SERPINF1 (Serpin family F member 1) in Felis catus

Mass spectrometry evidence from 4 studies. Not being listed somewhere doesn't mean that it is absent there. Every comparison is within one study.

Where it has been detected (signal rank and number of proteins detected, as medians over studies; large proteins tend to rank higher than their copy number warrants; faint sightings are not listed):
* blood serum [rank 64 of 1600 (1 study)]
* connective tissue [rank 160 of 1800 (1 study)]
* urine [rank 130 of 200 (1 study)]
* oocytes [rank 1900 of 3200 (1 study)]